**Protein content of native extracts from 2-week-old wild-type rice seedlings (rows 1–245 of 4179)**

Whole seedlings of wild-type rice (Oryza sativa) were grown for two weeks. Proteins were extracted under native, non-denaturing conditions. This extract was the starting material for the protein pull-downs.

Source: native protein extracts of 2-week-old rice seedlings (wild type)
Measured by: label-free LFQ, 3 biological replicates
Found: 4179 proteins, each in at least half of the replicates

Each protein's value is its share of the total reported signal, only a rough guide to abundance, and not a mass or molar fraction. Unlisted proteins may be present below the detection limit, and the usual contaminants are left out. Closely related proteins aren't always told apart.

1. rbcL – Ribulose bisphosphate carboxylase large chain: 8.7%
2. RBCS/RBCS1 – Ribulose bisphosphate carboxylase small subunit, chloroplastic 1: 3%
3. RCA – Ribulose bisphosphate carboxylase/oxygenase activase, chloroplastic: 2.2%
4. atpA – ATP synthase subunit alpha, chloroplastic: 1.5%
5. atpB – ATP synthase subunit beta, chloroplastic: 1.4%
6. Os06g0133800 – Os06g0133800 protein: 1.2%
7. REFA1 – Elongation factor 1-alpha: 1.2%
8. ALDP – Fructose-bisphosphate aldolase, chloroplastic: 1.2%
9. OJ1528D07.7 – Glyceraldehyde-3-phosphate dehydrogenase: 0.96%
10. Os05g0496200 – Phosphoglycerate kinase: 0.92%
11. Os01g0233000 – Salt stress root protein RS1: 0.82%
12. Os12g0623900 – 5-methyltetrahydropteroyltriglutamate--homocysteine methyltransferase 1: 0.74%
13. GAPC2 – Glyceraldehyde-3-phosphate dehydrogenase 2, cytosolic: 0.72%
14. FBA3 – Fructose-bisphosphate aldolase 3, cytoplasmic: 0.68%
15. Os01g0639900 – Carbonic anhydrase: 0.67%
16. Os04g0459500 – Glyceraldehyde-3-phosphate dehydrogenase: 0.67%
17. Os07g0544800 – Oxygen-evolving enhancer protein 3, chloroplastic: 0.61%
18. Os10g0478200 – Malate dehydrogenase, cytoplasmic: 0.56%
19. OJ1126_D09.31-1 – Elongation factor Tu: 0.55%
20. LOC_Os11g47760 – DnaK-type molecular chaperone hsp70-rice: 0.5%
21. Os02g0519900 – Elongation factor 2: 0.48%
22. BAS1 – 2-Cys peroxiredoxin BAS1, chloroplastic: 0.46%
23. OJ1351_C05.112 – Os07g0141400 protein: 0.45%
24. Os06g0114000 – Os06g0114000 protein: 0.44%
25. SUS1 – Sucrose synthase 1: 0.43%
26. Os04g0234600 – Os04g0234600 protein: 0.43%
27. Os02g0121300 – Peptidyl-prolyl cis-trans isomerase: 0.42%
28. ENO1 – Enolase: 0.4%
29. GLU – Ferredoxin-dependent glutamate synthase, chloroplastic: 0.4%
30. CAM1-1/CAM3 – Calmodulin-1: 0.4%
31. Os03g0738400 – Serine hydroxymethyltransferase: 0.39%
32. Os09g0537700 – Drought-induced S-like ribonuclease: 0.38%
33. Os01g0978100 – Cysteine synthase: 0.37%
34. GF14F – 14-3-3-like protein GF14-F: 0.37%
35. Os01g0501800 – Os01g0501800 protein: 0.36%
36. GLN2 – Glutamine synthetase, chloroplastic: 0.36%
37. Os04g0688500 – Peroxidase: 0.34%
38. Os02g0698000 – Phosphoribulokinase: 0.34%
39. LOC_Os10g11500 – Os10g0191300 protein: 0.32%
40. PETE – Plastocyanin, chloroplastic: 0.32%
41. Os10g0330000 – Expressed protein: 0.32%
42. LOC_Os12g36880 – Os12g0555500 protein: 0.31%
43. APX1 – L-ascorbate peroxidase 1, cytosolic: 0.31%
44. FRK2 – Fructokinase-2: 0.31%
45. Os04g0688100 – Peroxidase: 0.3%
46. TRXM – Thioredoxin M5, chloroplastic: 0.3%
47. GLYI-11 – Lactoylglutathione lyase: 0.29%
48. Os06g0701100 – Eukaryotic initiation factor 4A-1: 0.29%
49. Os11g0455500 – Adenosylhomocysteinase: 0.28%
50. Os06g0196300 – Peroxiredoxin Q, chloroplastic: 0.28%
51. TPI – Triosephosphate isomerase, cytosolic: 0.27%
52. Os01g0328700 – Dihydrolipoyl dehydrogenase: 0.27%
53. SUS2 – Sucrose synthase 2: 0.27%
54. DHAR1 – Probable glutathione S-transferase DHAR1, cytosolic: 0.27%
55. Os12g0277500 – 60 kDa chaperonin alpha subunit: 0.26%
56. Os01g0926300 – Os01g0926300 protein: 0.26%
57. SODCC1 – Superoxide dismutase [Cu-Zn] 1: 0.24%
58. Os03g0103200 – Os03g0103200 protein: 0.24%
59. Os05g0429400 – Os05g0429400 protein: 0.23%
60. UGP – Os09g0553200 protein: 0.23%
61. Os06g0608700 – Fructose-bisphosphate aldolase: 0.23%
62. RSOsPR10 – Os12g0555000 protein: 0.23%
63. P0569E11.2-1 – Os09g0535000 protein: 0.23%
64. Os04g0623800 – Aminomethyltransferase: 0.23%
65. Os12g0420200 – Os12g0420200 protein: 0.23%
66. Os08g0191100 – Putative aconitate hydratase, cytoplasmic: 0.22%
67. P0580A11.134 – Os07g0513000 protein: 0.22%
68. RPL12-2 – Large ribosomal subunit protein bL12c: 0.22%
69. LTP – Non-specific lipid-transfer protein 1: 0.22%
70. Os02g0169300 – Phosphoglycerate kinase: 0.22%
71. UAM1 – UDP-arabinopyranose mutase 1: 0.22%
72. Os01g0962700 – Peroxidase: 0.22%
73. RPS27AA – Ubiquitin-ribosomal protein eS31z fusion protein: 0.21%
74. Act – Actin: 0.21%
75. PAL – Phenylalanine ammonia-lyase: 0.21%
76. Os02g0625500 – Os02g0625500 protein: 0.21%
77. Os12g0244100 – 70 kDa heat shock protein: 0.21%
78. TRXH – Thioredoxin H1: 0.21%
79. LTP2-A/LTP2-B – Non-specific lipid-transfer protein 2A: 0.21%
80. Os03g0136900 – Aconitate hydratase: 0.21%
81. SODCP – Superoxide dismutase [Cu-Zn], chloroplastic: 0.21%
82. prx16 – Peroxidase: 0.2%
83. Os11g0104900 – Clathrin heavy chain 1: 0.2%
84. LFNR1 – Ferredoxin--NADP reductase, leaf isozyme 1, chloroplastic: 0.2%
85. Os10g0530400 – Glutathione S-transferase GSTU6, putative, expressed: 0.2%
86. GLO5 – Glycolate oxidase 5: 0.19%
87. PSBS1 – Photosystem II 22 kDa protein 1, chloroplastic: 0.19%
88. Os10g0462900 – 60 kDa chaperonin: 0.19%
89. Aldh2b – Aldehyde dehydrogenase ALDH2b: 0.19%
90. PDIL1-1 – Protein disulfide isomerase-like 1-1: 0.18%
91. Os01g0358400 – 40S ribosomal protein S4: 0.18%
92. Os02g0621700 – Succinate--CoA ligase [ADP-forming] subunit beta, mitochondrial: 0.18%
93. Os11g0525600 – Alpha-mannosidase: 0.18%
94. Os01g0654500 – Isocitrate dehydrogenase: 0.18%
95. TUBA – Tubulin alpha-2 chain: 0.18%
96. Os01g0817700 – Os01g0817700 protein: 0.18%
97. GAPC1 – Glyceraldehyde-3-phosphate dehydrogenase 1, cytosolic: 0.18%
98. CLPC1 – Chaperone protein ClpC1, chloroplastic: 0.18%
99. Os05g0574400 – Malate dehydrogenase: 0.17%
100. G6PGH1 – 6-phosphogluconate dehydrogenase, decarboxylating 1: 0.17%
101. Os12g0628600 – Thaumatin-like protein: 0.17%
102. Os08g0502700 – Os08g0502700 protein: 0.17%
103. GDCSH – Glycine cleavage system H protein, mitochondrial: 0.17%
104. Os06g0611900 – Os06g0611900 protein: 0.17%
105. LOC_Os03g59310 – 40S ribosomal protein S2, putative, expressed: 0.16%
106. RPL3B – 60S ribosomal protein L3, putative, expressed: 0.16%
107. ltp2 – Non-specific lipid-transfer protein: 0.16%
108. Os06g0662000 – Os06g0662000 protein: 0.16%
109. LTPL1 – Non-specific lipid transfer protein-like 1: 0.16%
110. COMT – Flavone 3'-O-methyltransferase 1: 0.16%
111. Os01g0803200 – Cysteine proteinase inhibitor 1: 0.16%
112. TUBB3 – Tubulin beta-3 chain: 0.16%
113. OSJNBb0033N16.5 – Os03g0712700 protein: 0.16%
114. Os08g0560900 – Chloroplast photosystem I reaction center subunit II-like protein: 0.15%
115. ADI1 – Ferredoxin-1, chloroplastic: 0.15%
116. Os02g0797500 – Aspartate aminotransferase: 0.15%
117. CATA – Catalase isozyme A: 0.15%
118. GLO1 – Glycolate oxidase 1: 0.15%
119. Os03g0815200 – Probable methylenetetrahydrofolate reductase (NADH): 0.15%
120. Os08g0440800 – Glyceraldehyde-3-phosphate dehydrogenase: 0.14%
121. RPL7A-1/RPL7A-2 – Large ribosomal subunit protein eL8z: 0.14%
122. Os05g0103200 – Peptidyl-prolyl cis-trans isomerase: 0.14%
123. Os04g0688300 – Peroxidase: 0.14%
124. Os06g0486800 – Formate dehydrogenase 1, mitochondrial: 0.14%
125. 24K23.14 – DUF26-like protein: 0.14%
126. Os02g0794700 – Leucine aminopeptidase 2, chloroplastic: 0.14%
127. LOC_Os03g17070 – ATP synthase B chain, chloroplast, putative, expressed: 0.14%
128. OJ1656_E11.104 – 40S ribosomal protein S18, putative, expressed: 0.14%
129. Os01g0723400 – Malic enzyme: 0.14%
130. Os12g0555200 – Os12g0555200 protein: 0.14%
131. P0585H11.115 – Os07g0108300 protein: 0.14%
132. SAM1 – S-adenosylmethionine synthase 1: 0.13%
133. Os04g0402100 – Calnexin: 0.13%
134. CAB1R – Chlorophyll a-b binding protein 1, chloroplastic: 0.13%
135. H2B.3/H2B.4/H2B.7/… – Histone H2B.3: 0.13%
136. Os03g0405500 – Probable nucleoredoxin 1-1: 0.13%
137. 60SP0 – Large ribosomal subunit protein uL10: 0.13%
138. Os05g0291700 – Os05g0291700 protein: 0.13%
139. RPS16A – Small ribosomal subunit protein uS9: 0.13%
140. Os07g0180900 – Os07g0180900 protein: 0.13%
141. Os02g0699600 – Os02g0699600 protein: 0.13%
142. APX2 – L-ascorbate peroxidase 2, cytosolic: 0.13%
143. LOC_Os11g13890 – Chlorophyll a-b binding protein, chloroplastic: 0.13%
144. RAN2 – GTP-binding nuclear protein Ran-2: 0.13%
145. B1370C05.18-1 – Os02g0101500 protein: 0.13%
146. LEA19 – Late embryogenesis abundant protein 19: 0.13%
147. Os01g0357100 – Ferredoxin--nitrite reductase, chloroplastic: 0.13%
148. Os02g0591700 – 60S ribosomal protein L6: 0.12%
149. LOC_Os11g02400 – Non-specific lipid-transfer protein: 0.12%
150. GF14C – 14-3-3-like protein GF14-C: 0.12%
151. UGD5 – UDP-glucose 6-dehydrogenase 5: 0.12%
152. Os07g0188800 – Methylmalonate semi-aldehyde dehydrogenase: 0.12%
153. Os01g0180800 – 70 kDa heat shock protein: 0.12%
154. OJ1484_G09.129-1 – Os08g0366000 protein: 0.12%
155. MDAR3 – Monodehydroascorbate reductase 3, cytosolic: 0.12%
156. V-ATPase – Os06g0568200 protein: 0.12%
157. Os07g0467200 – Os07g0467200 protein: 0.12%
158. OJ1773_H01.103 – Os04g0613600 protein: 0.12%
159. Os04g0656100 – Plasma membrane ATPase: 0.12%
160. Fer2 – Ferritin: 0.11%
161. HSP81-1 – Heat shock protein 81-1: 0.11%
162. LOC_Os03g05730 – Cell division cycle protein 48, putative, expressed: 0.11%
163. GER5 – Germin-like protein 8-14: 0.11%
164. Os07g0662500 – Elongation factor 1-beta: 0.11%
165. Os03g0773800 – Malate dehydrogenase: 0.11%
166. Os09g0467200 – Os09g0467200 protein: 0.11%
167. Os11g0148500 – Pyruvate kinase 1, cytosolic: 0.11%
168. FBA1 – Fructose-bisphosphate aldolase 1, cytoplasmic: 0.11%
169. petA – Cytochrome f: 0.11%
170. PRXIIE-2 – Peroxiredoxin-2E-2, chloroplastic: 0.11%
171. Os11g0455800 – Serine hydroxymethyltransferase: 0.11%
172. Os03g0251000 – Os03g0251000 protein: 0.11%
173. B1135C02.24-1 – Peroxidase: 0.11%
174. Os02g0774300 – Os02g0774300 protein: 0.11%
175. Os02g0220500 – Elongation factor 1-gamma 2: 0.11%
176. RPL5B – Large ribosomal subunit protein uL18y: 0.1%
177. GLN1-1 – Glutamine synthetase cytosolic isozyme 1-1: 0.1%
178. OSJNBa0016A21.128-2 – 40S ribosomal protein S12: 0.1%
179. ACLB-1 – ATP-citrate synthase beta chain protein 1: 0.1%
180. CARB – Carbamoyl phosphate synthase arginine-specific large chain, chloroplastic: 0.1%
181. Os04g0602100 – Os04g0602100 protein: 0.1%
182. PRXIIC – Peroxiredoxin-2C: 0.1%
183. POX22.3 – Peroxidase 22.3: 0.099%
184. RPS3A – Small ribosomal subunit protein eS1: 0.098%
185. GME-1 – GDP-mannose 3,5-epimerase 1: 0.098%
186. Os06g0646500 – Os06g0646500 protein: 0.097%
187. LOC_Os03g16860 – 70 kDa heat shock protein: 0.096%
188. GRXC6 – Glutaredoxin-C6: 0.096%
189. SODA – Superoxide dismutase [Mn], mitochondrial: 0.095%
190. APX4 – Probable L-ascorbate peroxidase 4, peroxisomal: 0.095%
191. Os05g0418000 – Os05g0418000 protein: 0.095%
192. P0528E04.36-1 – Chaperonin: 0.094%
193. Os11g0106400 – Os11g0106400 protein: 0.093%
194. OSJNBa0040D23.12 – Eukaryotic aspartyl protease family protein, expressed: 0.093%
195. Os04g0490800 – OSJNBa0076N16.12 protein: 0.093%
196. Os01g0652600 – Ketol-acid reductoisomerase: 0.093%
197. Os10g0411800 – 40S ribosomal protein S17-4, putative, expressed: 0.093%
198. Os02g0815500 – Alcohol dehydrogenase class-3: 0.092%
199. GSTF2 – Probable glutathione S-transferase GSTF2: 0.092%
200. Os04g0650000 – Oryzain alpha chain: 0.091%
201. Os04g0533300 – OSJNBb0039L24.13 protein: 0.091%
202. LTP110-A – Non-specific lipid-transfer protein 3: 0.09%
203. Os04g0376000 – OSJNBb0006N15.8 protein: 0.09%
204. RAP – Aspartic proteinase: 0.09%
205. Os08g0379400 – Os08g0379400 protein: 0.09%
206. FRK1 – Fructokinase-1: 0.089%
207. Os05g0303000 – Os05g0303000 protein: 0.089%
208. Os02g0718900 – ADP,ATP carrier protein, mitochondrial: 0.087%
209. Os03g0776000 – Glucose-6-phosphate isomerase, cytosolic A: 0.087%
210. OJ1664_D08.107 – Os07g0212200 protein: 0.086%
211. Os09g0409100 – Os09g0409100 protein: 0.086%
212. Os08g0562700 – Puromycin-sensitive aminopeptidase: 0.086%
213. Os05g0399100 – putative endo-1,31,4-beta-D-glucanase: 0.085%
214. psbB – Photosystem II CP47 reaction center protein: 0.085%
215. LFNR2 – Ferredoxin--NADP reductase, leaf isozyme 2, chloroplastic: 0.085%
216. Os10g0492000 – Os10g0492000 protein: 0.084%
217. Cht4 – Chitinase 4: 0.084%
218. Os01g0784800 – Os01g0784800 protein: 0.084%
219. Os12g0620400 – Methyl-CpG binding domain containing protein, expressed: 0.084%
220. OJ1191_A10.119 – Os08g0525600 protein: 0.083%
221. P0035H10.18 – Os01g0303000 protein: 0.083%
222. Os05g0350500 – Os05g0350500 protein: 0.082%
223. Os01g0124650 – Os01g0124650 protein: 0.082%
224. Os02g0218200 – Aminopeptidase M1-A: 0.081%
225. ZIP1 – Magnesium-protoporphyrin IX monomethyl ester [oxidative] cyclase: 0.081%
226. LOC_Os10g35810 – Os10g0502000 protein: 0.081%
227. RPS10-2/RPS10-1 – Small ribosomal subunit protein eS10y: 0.081%
228. RACK1A – Small ribosomal subunit protein RACK1z: 0.08%
229. Os07g0176900 – Os07g0176900 protein: 0.079%
230. PLD1 – Phospholipase D alpha 1: 0.079%
231. RPS19A – Small ribosomal subunit protein eS19: 0.078%
232. psbC – Photosystem II CP43 reaction center protein: 0.078%
233. Os06g0185900 – Glutathione peroxidase: 0.078%
234. Os08g0562100 – Os08g0562100 protein: 0.078%
235. atpF – ATP synthase subunit b, chloroplastic: 0.078%
236. LOC_Os10g28120 – Chitinase 1, putative, expressed: 0.078%
237. Os08g0234000 – Os08g0234000 protein: 0.078%
238. LOC_Os03g05980 – 40S ribosomal protein S9, putative, expressed: 0.076%
239. OJ1767_D02.15-2 – Os02g0768600 protein: 0.076%
240. Os05g0155100 – Cytoplasmic ribosomal protein L18: 0.076%
241. SALT – Salt stress-induced protein: 0.075%
242. RCS1 – Cysteine synthase: 0.075%
243. Os05g0388500 – Ribosomal protein: 0.075%
244. P0594D10.135 – 40S ribosomal protein S6: 0.074%
245. Os03g0267300 – Fructose-1,6-bisphosphatase, chloroplastic: 0.074%

Rubisco large and small subunits, Rubisco activase and chloroplast ATP synthase subunits lead the list, as expected for green tissue. Glycolytic and Calvin-cycle enzymes are also abundant. So are antioxidant enzymes, such as the 2-Cys peroxiredoxin BAS1, cytosolic ascorbate peroxidase APX1 and peroxiredoxin Q. Values are each protein's share of the total measured protein signal, not absolute amounts.